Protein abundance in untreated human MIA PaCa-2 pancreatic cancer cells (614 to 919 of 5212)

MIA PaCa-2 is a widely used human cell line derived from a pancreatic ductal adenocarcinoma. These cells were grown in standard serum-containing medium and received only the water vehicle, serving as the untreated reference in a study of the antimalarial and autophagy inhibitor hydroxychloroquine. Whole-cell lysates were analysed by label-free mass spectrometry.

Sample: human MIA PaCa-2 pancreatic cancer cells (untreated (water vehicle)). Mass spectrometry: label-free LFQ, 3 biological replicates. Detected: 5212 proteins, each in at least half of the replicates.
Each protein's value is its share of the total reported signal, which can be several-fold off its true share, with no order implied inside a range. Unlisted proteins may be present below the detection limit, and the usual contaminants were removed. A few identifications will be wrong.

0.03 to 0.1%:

| Symbol | Protein id | Protein |
| --- | --- | --- |
| ABCE1 | P61221 | ATP-binding cassette sub-family E member 1 |
| ACAT2 | Q9BWD1 | Acetyl-CoA acetyltransferase, cytosolic |
| ACO2 | Q99798 | Aconitate hydratase, mitochondrial |
| ADSL | P30566 | Adenylosuccinate lyase |
| AIFM1 | O95831 | Apoptosis-inducing factor 1, mitochondrial |
| ARCN1 | P48444 | Coatomer subunit delta |
| ARF6 | P62330 | ADP-ribosylation factor 6 |
| ATP5MK | Q96IX5 | ATP synthase F(0) complex subunit k, mitochondrial |
| ATP5PD | O75947 | ATP synthase peripheral stalk subunit d, mitochondrial |
| BUB3 | O43684 | Mitotic checkpoint protein BUB3 |
| BZW1 | Q7L1Q6 | eIF5-mimic protein 2 |
| CBR3 | O75828 | Carbonyl reductase [NADPH] 3 |
| CTPS1 | P17812 | CTP synthase 1 |
| CTSB | P07858 | Cathepsin B |
| DAZAP1 | Q96EP5 | DAZ-associated protein 1 |
| DDX1 | Q92499 | ATP-dependent RNA helicase DDX1 |
| DNM1L | O00429 | Dynamin-1-like protein |
| EDF1 | O60869 | Endothelial differentiation-related factor 1 |
| EEA1 | Q15075 | Early endosome antigen 1 |
| EFTUD2 | Q15029 | 116 kDa U5 small nuclear ribonucleoprotein component |
| EIF3E | P60228 | Eukaryotic translation initiation factor 3 subunit E |
| EIF3K | Q9UBQ5 | Eukaryotic translation initiation factor 3 subunit K |
| EIF3M | Q7L2H7 | Eukaryotic translation initiation factor 3 subunit M |
| EIF5B | O60841 | Eukaryotic translation initiation factor 5B |
| ERO1A | Q96HE7 | ERO1-like protein alpha |
| ETFA | P13804 | Electron transfer flavoprotein subunit alpha, mitochondrial |
| ETFB | P38117 | Electron transfer flavoprotein subunit beta |
| EWSR1 | Q01844 | RNA-binding protein EWS |
| GSPT2 | Q8IYD1 | Eukaryotic peptide chain release factor GTP-binding subunit ERF3B |
| GTF2I | P78347 | General transcription factor II-I |
| HARS1 | P12081 | Histidine--tRNA ligase, cytoplasmic |
| HMGB3 | O15347 | High mobility group protein B3 |
| HMGN2 | P05204 | Non-histone chromosomal protein HMG-17 |
| IDH1 | O75874 | Isocitrate dehydrogenase [NADP] cytoplasmic |
| IGF2BP3 | O00425 | Insulin-like growth factor 2 mRNA-binding protein 3 |
| IMMT | Q16891 | MICOS complex subunit MIC60 |
| IQGAP1 | P46940 | Ras GTPase-activating-like protein IQGAP1 |
| KTN1 | Q86UP2 | Kinectin |
| LIPA | P38571 | Lysosomal acid lipase/cholesteryl ester hydrolase |
| LTA4H | P09960 | Leukotriene A-4 hydrolase |
| MCM4 | P33991 | DNA replication licensing factor MCM4 |
| MGST1 | P10620 | Microsomal glutathione S-transferase 1 |
| MYOF | Q9NZM1 | Myoferlin |
| NANS | Q9NR45 | N-acetylneuraminate-9-phosphate synthase |
| NOLC1 | Q14978 | Nucleolar and coiled-body phosphoprotein 1 |
| NPEPPS | P55786 | Puromycin-sensitive aminopeptidase |
| PAK2 | Q13177 | Serine/threonine-protein kinase PAK 2 |
| PDAP1 | Q13442 | 28 kDa heat- and acid-stable phosphoprotein |
| PDCD6IP | Q8WUM4 | Programmed cell death 6-interacting protein |
| PHF6 | Q8IWS0 | PHD finger protein 6 |
| PPM1G | O15355 | Protein phosphatase 1G |
| PRPF6 | O94906 | Pre-mRNA-processing factor 6 |
| PSAT1 | Q9Y617 | Phosphoserine aminotransferase |
| PSMC3 | P17980 | 26S proteasome regulatory subunit 6A |
| PSMC6 | P62333 | 26S proteasome regulatory subunit 10B |
| PSMD3 | O43242 | 26S proteasome non-ATPase regulatory subunit 3 |
| PSMD6 | Q15008 | 26S proteasome non-ATPase regulatory subunit 6 |
| PSMD7 | P51665 | 26S proteasome non-ATPase regulatory subunit 7 |
| PTMA | P06454 | Prothymosin alpha |
| RAB6A | P20340 | Ras-related protein Rab-6A |
| RBM3 | P98179 | RNA-binding protein 3 |
| SDHA | P31040 | Succinate dehydrogenase [ubiquinone] flavoprotein subunit, mitochondrial |
| SEC61A1 | P61619 | Protein transport protein Sec61 subunit alpha isoform 1 |
| SEPTIN9 | Q9UHD8 | Septin-9 |
| SH3BGRL3 | Q9H299 | SH3 domain-binding glutamic acid-rich-like protein 3 |
| SHMT2 | P34897 | Serine hydroxymethyltransferase, mitochondrial |
| SMYD3 | Q9H7B4 | Histone-lysine N-methyltransferase SMYD3 |
| SNX3 | O60493 | Sorting nexin-3 |
| SRI | P30626 | Sorcin |
| SRM | P19623 | Spermidine synthase |
| SRPRB | Q9Y5M8 | Signal recognition particle receptor subunit beta |
| TCOF1 | Q13428 | Treacle protein |
| TFAM | Q00059 | Transcription factor A, mitochondrial |
| TLN1 | Q9Y490 | Talin-1 |
| TOMM22 | Q9NS69 | Mitochondrial import receptor subunit TOM22 homolog |
| U2AF1/U2AF1L4 | Q01081 | Splicing factor U2AF 35 kDa subunit |
| U2AF2 | P26368 | Splicing factor U2AF 65 kDa subunit |
| USP14 | P54578 | Ubiquitin carboxyl-terminal hydrolase 14 |
| USP5 | P45974 | Ubiquitin carboxyl-terminal hydrolase 5 |
| VARS1 | P26640 | Valine--tRNA ligase |

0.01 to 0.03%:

| Gene | Accession | Protein |
| --- | --- | --- |
| ABHD14B | Q96IU4 | Putative protein-lysine deacylase ABHD14B |
| ACAA2 | P42765 | 3-ketoacyl-CoA thiolase, mitochondrial |
| ACTL6A | O96019 | Actin-like protein 6A |
| ACTR1A | P61163 | Alpha-centractin |
| ADK | P55263 | Adenosine kinase |
| AHCYL1 | O43865 | S-adenosylhomocysteine hydrolase-like protein 1 |
| AIMP1 | Q12904 | Aminoacyl tRNA synthase complex-interacting multifunctional protein 1 |
| AIMP2 | Q13155 | Aminoacyl tRNA synthase complex-interacting multifunctional protein 2 |
| AKR1A1 | P14550 | Aldo-keto reductase family 1 member A1 |
| AKR1D1 | P51857 | Aldo-keto reductase family 1 member D1 |
| AKR7A2 | O43488 | Aflatoxin B1 aldehyde reductase member 2 |
| ALDH9A1 | P49189 | 4-trimethylaminobutyraldehyde dehydrogenase |
| ALDOC | P09972 | Fructose-bisphosphate aldolase C |
| AP2B1 | P63010 | AP-2 complex subunit beta |
| AP2M1 | Q96CW1 | AP-2 complex subunit mu |
| API5 | Q9BZZ5 | Apoptosis inhibitor 5 |
| APRT | P07741 | Adenine phosphoribosyltransferase |
| ASMTL | O95671 | Probable bifunctional dTTP/UTP pyrophosphatase/methyltransferase protein |
| ATP1A1 | P05023 | Sodium/potassium-transporting ATPase subunit alpha-1 |
| ATP1B3 | P54709 | Sodium/potassium-transporting ATPase subunit beta-3 |
| ATP5ME | P56385 | ATP synthase F(0) complex subunit e, mitochondrial |
| ATP5MF | P56134 | ATP synthase F(0) complex subunit f, mitochondrial |
| ATP5MG | O75964 | ATP synthase F(0) complex subunit g, mitochondrial |
| ATP5PF | P18859 | ATP synthase peripheral stalk subunit F6, mitochondrial |
| ATP6V1A | P38606 | V-type proton ATPase catalytic subunit A |
| ATP6V1B2 | P21281 | V-type proton ATPase subunit B, brain isoform |
| B2M | P61769 | Beta-2-microglobulin |
| BCCIP | Q9P287 | BRCA2 and CDKN1A-interacting protein |
| BCLAF1 | Q9NYF8 | Bcl-2-associated transcription factor 1 |
| BOLA2 | Q9H3K6 | BolA-like protein 2 |
| BTF3 | P20290 | Transcription factor BTF3 |
| BTF3L4 | Q96K17 | Transcription factor BTF3 homolog 4 |
| CALU | O43852 | Calumenin |
| CAND1 | Q86VP6 | Cullin-associated NEDD8-dissociated protein 1 |
| CAST | P20810 | Calpastatin |
| CCDC25 | Q86WR0 | Coiled-coil domain-containing protein 25 |
| CD99 | P14209 | CD99 antigen |
| CHCHD3 | Q9NX63 | MICOS complex subunit MIC19 |
| CHMP4B | Q9H444 | Charged multivesicular body protein 4b |
| CHTOP | Q9Y3Y2 | Chromatin target of PRMT1 protein |
| CIAPIN1 | Q6FI81 | Anamorsin |
| CLTA | P09496 | Clathrin light chain A |
| CLTB | P09497 | Clathrin light chain B |
| CLUH | O75153 | Clustered mitochondria protein homolog |
| CNDP2 | Q96KP4 | Cytosolic non-specific dipeptidase |
| CNN2 | Q99439 | Calponin-2 |
| COLGALT1 | Q8NBJ5 | Procollagen galactosyltransferase 1 |
| COPA | P53621 | Coatomer subunit alpha |
| COPE | O14579 | Coatomer subunit epsilon |
| COX5A | P20674 | Cytochrome c oxidase subunit 5A, mitochondrial |
| COX5B | P10606 | Cytochrome c oxidase subunit 5B, mitochondrial |
| CSNK2A1/CSNK2A3 | P68400 | Casein kinase II subunit alpha |
| CSNK2A2 | P19784 | Casein kinase II subunit alpha' |
| CTSC | P53634 | Dipeptidyl peptidase 1 |
| CUL1 | Q13616 | Cullin-1 |
| CUTA | O60888 | Protein CutA |
| DBN1 | Q16643 | Drebrin |
| DDOST | P39656 | Dolichyl-diphosphooligosaccharide--protein glycosyltransferase 48 kDa subunit |
| DDX17 | Q92841 | Probable ATP-dependent RNA helicase DDX17 |
| DDX19A | Q9NUU7 | ATP-dependent RNA helicase DDX19A |
| DDX39A | O00148 | ATP-dependent RNA helicase DDX39A |
| DDX46 | Q7L014 | Probable ATP-dependent RNA helicase DDX46 |
| DEK | P35659 | Protein DEK |
| DHX15 | O43143 | ATP-dependent RNA helicase DHX15 |
| DNAJA2 | O60884 | DnaJ homolog subfamily A member 2 |
| DNAJB1 | P25685 | DnaJ homolog subfamily B member 1 |
| DRG1 | Q9Y295 | Developmentally-regulated GTP-binding protein 1 |
| DTYMK | P23919 | Thymidylate kinase |
| DUT | P33316 | Deoxyuridine 5'-triphosphate nucleotidohydrolase, mitochondrial |
| DYNC1I2 | Q13409 | Cytoplasmic dynein 1 intermediate chain 2 |
| DYNLRB1 | Q9NP97 | Dynein light chain roadblock-type 1 |
| ECH1 | Q13011 | Delta(3,5)-Delta(2,4)-dienoyl-CoA isomerase, mitochondrial |
| EIF2S2 | P20042 | Eukaryotic translation initiation factor 2 subunit 2 |
| EIF3F | O00303 | Eukaryotic translation initiation factor 3 subunit F |
| EIF3G | O75821 | Eukaryotic translation initiation factor 3 subunit G |
| EIF3H | O15372 | Eukaryotic translation initiation factor 3 subunit H |
| EIF3J | O75822 | Eukaryotic translation initiation factor 3 subunit J |
| ELAVL1 | Q15717 | ELAV-like protein 1 |
| EMD | P50402 | Emerin |
| EMG1 | Q92979 | Ribosomal RNA small subunit methyltransferase NEP1 |
| ENSA | O43768 | Alpha-endosulfine |
| ERP29 | P30040 | Endoplasmic reticulum resident protein 29 |
| FABP5 | Q01469 | Fatty acid-binding protein 5 |
| FAM50A | Q14320 | Protein FAM50A |
| FANCI | Q9NVI1 | Fanconi anemia group I protein |
| FARSA | Q9Y285 | Phenylalanine--tRNA ligase alpha subunit |
| FARSB | Q9NSD9 | Phenylalanine--tRNA ligase beta subunit |
| FSIP2 | Q5CZC0 | Fibrous sheath-interacting protein 2 |
| FXR1 | P51114 | RNA-binding protein FXR1 |
| G6PD | P11413 | Glucose-6-phosphate 1-dehydrogenase |
| GATD3 | P0DPI2 | Glutamine amidotransferase-like class 1 domain-containing protein 3, mitochondrial |
| GEMIN5 | Q8TEQ6 | Gem-associated protein 5 |
| GMFB | P60983 | Glia maturation factor beta |
| GNB1 | P62873 | Guanine nucleotide-binding protein G(I)/G(S)/G(T) subunit beta-1 |
| GRHPR | Q9UBQ7 | Glyoxylate reductase/hydroxypyruvate reductase |
| GRPEL1 | Q9HAV7 | GrpE protein homolog 1, mitochondrial |
| GSN | P06396 | Gelsolin |
| GSS | P48637 | Glutathione synthetase |
| H2AC1/H2AX | Q96QV6 | Histone H2A type 1-A |
| HAT1 | O14929 | Histone acetyltransferase type B catalytic subunit |
| HDLBP | Q00341 | Vigilin |
| HEXB | P07686 | Beta-hexosaminidase subunit beta |
| HLA-A | P04439 | HLA class I histocompatibility antigen, A alpha chain |
| HM13 | Q8TCT9 | Signal peptide peptidase |
| HNRNPDL | O14979 | Heterogeneous nuclear ribonucleoprotein D-like |
| HNRNPR | O43390 | Heterogeneous nuclear ribonucleoprotein R |
| HNRNPUL1 | Q9BUJ2 | Heterogeneous nuclear ribonucleoprotein U-like protein 1 |
| HP1BP3 | Q5SSJ5 | Heterochromatin protein 1-binding protein 3 |
| HSD17B12 | Q53GQ0 | Very-long-chain 3-oxoacyl-CoA reductase |
| IARS1 | P41252 | Isoleucine--tRNA ligase, cytoplasmic |
| IARS2 | Q9NSE4 | Isoleucine--tRNA ligase, mitochondrial |
| IPO5 | O00410 | Importin-5 |
| IRF2BP2 | Q7Z5L9 | Interferon regulatory factor 2-binding protein 2 |
| ITGB1 | P05556 | Integrin beta-1 |
| LARS1 | Q9P2J5 | Leucine--tRNA ligase, cytoplasmic |
| LETM1 | O95202 | Mitochondrial proton/calcium exchanger protein |
| LMAN1 | P49257 | Protein ERGIC-53 |
| LRRFIP1 | Q32MZ4 | Leucine-rich repeat flightless-interacting protein 1 |
| LUC7L2 | Q9Y383 | Putative RNA-binding protein Luc7-like 2 |
| LYAR | Q9NX58 | Cell growth-regulating nucleolar protein |
| MAP2K1 | Q02750 | Dual specificity mitogen-activated protein kinase kinase 1 |
| MAPK1 | P28482 | Mitogen-activated protein kinase 1 |
| MAT2B | Q9NZL9 | Methionine adenosyltransferase 2 subunit beta |
| MCM5 | P33992 | DNA replication licensing factor MCM5 |
| MCM7 | P33993 | DNA replication licensing factor MCM7 |
| ME2 | P23368 | NAD-dependent malic enzyme, mitochondrial |
| METAP1 | P53582 | Methionine aminopeptidase 1 |
| MOB1A/MOB1B | Q9H8S9 | MOB kinase activator 1A |
| MRPL12 | P52815 | Large ribosomal subunit protein bL12m |
| NAA10 | P41227 | N-alpha-acetyltransferase 10 |
| NAA50 | Q9GZZ1 | N-alpha-acetyltransferase 50 |
| NCEH1 | Q6PIU2 | Neutral cholesterol ester hydrolase 1 |
| NOP58 | Q9Y2X3 | Nucleolar protein 58 |
| NUDCD2 | Q8WVJ2 | NudC domain-containing protein 2 |
| NUDT21 | O43809 | Cleavage and polyadenylation specificity factor subunit 5 |
| NUP93 | Q8N1F7 | Nuclear pore complex protein Nup93 |
| PABPC4 | Q13310 | Polyadenylate-binding protein 4 |
| PABPN1 | Q86U42 | Polyadenylate-binding protein 2 |
| PAFAH1B1 | P43034 | Platelet-activating factor acetylhydrolase IB subunit beta |
| PAFAH1B3 | Q15102 | Platelet-activating factor acetylhydrolase IB subunit alpha1 |
| PCBD1 | P61457 | Pterin-4-alpha-carbinolamine dehydratase |
| PGLS | O95336 | 6-phosphogluconolactonase |
| PGRMC1 | O00264 | Membrane-associated progesterone receptor component 1 |
| PLEC | Q15149 | Plectin |
| PLOD1 | Q02809 | Procollagen-lysine,2-oxoglutarate 5-dioxygenase 1 |
| PPID | Q08752 | Peptidyl-prolyl cis-trans isomerase D |
| PPIH | O43447 | Peptidyl-prolyl cis-trans isomerase H |
| PPP2R2A | P63151 | Serine/threonine-protein phosphatase 2A 55 kDa regulatory subunit B alpha isoform |
| PRMT5 | O14744 | Protein arginine N-methyltransferase 5 |
| PRPF4 | O43172 | U4/U6 small nuclear ribonucleoprotein Prp4 |
| PRPF8 | Q6P2Q9 | Pre-mRNA-processing-splicing factor 8 |
| PRPS1 | P60891 | Ribose-phosphate pyrophosphokinase 1 |
| PSMD13 | Q9UNM6 | 26S proteasome non-ATPase regulatory subunit 13 |
| PSMD8 | P48556 | 26S proteasome non-ATPase regulatory subunit 8 |
| PSME2 | Q9UL46 | Proteasome activator complex subunit 2 |
| PSME3 | P61289 | Proteasome activator complex subunit 3 |
| PSPH | P78330 | Phosphoserine phosphatase |
| PTMS | P20962 | Parathymosin |
| PTPA | Q15257 | Serine/threonine-protein phosphatase 2A activator |
| PUF60 | Q9UHX1 | Poly(U)-binding-splicing factor PUF60 |
| PYGL | P06737 | Glycogen phosphorylase, liver form |
| RAB10 | P61026 | Ras-related protein Rab-10 |
| RAB14 | P61106 | Ras-related protein Rab-14 |
| RABGEF1 | Q9UJ41 | Rab5 GDP/GTP exchange factor |
| RANGAP1 | P46060 | Ran GTPase-activating protein 1 |
| RAP1B/RAP1BL | P61224 | Ras-related protein Rap-1b |
| RBM14 | Q96PK6 | RNA-binding protein 14 |
| RCC1 | P18754 | Regulator of chromosome condensation |
| RNPEP | Q9H4A4 | Aminopeptidase B |
| RTCB | Q9Y3I0 | RNA-splicing ligase RtcB homolog |
| S100A16 | Q96FQ6 | Protein S100-A16 |
| SEC23A | Q15436 | Protein transport protein Sec23A |
| SF3A1 | Q15459 | Splicing factor 3A subunit 1 |
| SF3B1 | O75533 | Splicing factor 3B subunit 1 |
| SF3B2 | Q13435 | Splicing factor 3B subunit 2 |
| SF3B5 | Q9BWJ5 | Splicing factor 3B subunit 5 |
| SFN | P31947 | 14-3-3 protein sigma |
| SFXN1 | Q9H9B4 | Sideroflexin-1 |
| SGTA | O43765 | Small glutamine-rich tetratricopeptide repeat-containing protein alpha |
| SLC16A1 | P53985 | Monocarboxylate transporter 1 |
| SLC25A1 | P53007 | Tricarboxylate transport protein, mitochondrial |
| SLC25A11 | Q02978 | Mitochondrial 2-oxoglutarate/malate carrier protein |
| SLC3A2 | P08195 | Amino acid transporter heavy chain SLC3A2 |
| SNRNP200 | O75643 | U5 small nuclear ribonucleoprotein 200 kDa helicase |
| SNRNP70 | P08621 | U1 small nuclear ribonucleoprotein 70 kDa |
| SNRPA | P09012 | U1 small nuclear ribonucleoprotein A |
| SNRPA1 | P09661 | U2 small nuclear ribonucleoprotein A' |
| SNRPG/SNRPGP15 | P62308 | Small nuclear ribonucleoprotein G |
| SNX8 | Q9Y5X2 | Sorting nexin-8 |
| SRP72 | O76094 | Signal recognition particle subunit SRP72 |
| SRRT | Q9BXP5 | Serrate RNA effector molecule homolog |
| SRSF9 | Q13242 | Serine/arginine-rich splicing factor 9 |
| SSR1 | P43307 | Translocon-associated protein subunit alpha |
| SSR4 | P51571 | Translocon-associated protein subunit delta |
| SSRP1 | Q08945 | FACT complex subunit SSRP1 |
| STOML2 | Q9UJZ1 | Stomatin-like protein 2, mitochondrial |
| SUMO1 | P63165 | Small ubiquitin-related modifier 1 |
| SWAP70 | Q9UH65 | Switch-associated protein 70 |
| SYAP1 | Q96A49 | Synapse-associated protein 1 |
| TARDBP | Q13148 | TAR DNA-binding protein 43 |
| TBCB | Q99426 | Tubulin-folding cofactor B |
| TBRG4 | Q969Z0 | FAST kinase domain-containing protein 4 |
| THRAP3 | Q9Y2W1 | Thyroid hormone receptor-associated protein 3 |
| TMED9 | Q9BVK6 | Transmembrane emp24 domain-containing protein 9 |
| TMX1 | Q9H3N1 | Thioredoxin-related transmembrane protein 1 |
| TNPO1 | Q92973 | Transportin-1 |
| TOMM70 | O94826 | Mitochondrial import receptor subunit TOM70 |
| TRIP6 | Q15654 | Thyroid receptor-interacting protein 6 |
| TRMT112 | Q9UI30 | Multifunctional methyltransferase subunit TRM112-like protein |
| TSN | Q15631 | Translin |
| TTC1 | Q99614 | Tetratricopeptide repeat protein 1 |
| TWF1 | Q12792 | Twinfilin-1 |
| UBAP2L | Q14157 | Ubiquitin-associated protein 2-like |
| UBE2M | P61081 | NEDD8-conjugating enzyme Ubc12 |
| UBQLN1 | Q9UMX0 | Ubiquilin-1 |
| UBXN1 | Q04323 | UBX domain-containing protein 1 |
| UCHL3 | P15374 | Ubiquitin carboxyl-terminal hydrolase isozyme L3 |
| UGP2 | Q16851 | UTP--glucose-1-phosphate uridylyltransferase |
| UMPS | P11172 | Uridine 5'-monophosphate synthase |
| UPF1 | Q92900 | Regulator of nonsense transcripts 1 |
| UQCRH | P07919 | Cytochrome b-c1 complex subunit 6, mitochondrial |
| VAMP3 | Q15836 | Vesicle-associated membrane protein 3 |
| VDAC3 | Q9Y277 | Non-selective voltage-gated ion channel VDAC3 |
| VPS35 | Q96QK1 | Vacuolar protein sorting-associated protein 35 |
| WDR77 | Q9BQA1 | Methylosome protein WDR77 |
| YARS1 | P54577 | Tyrosine--tRNA ligase, cytoplasmic |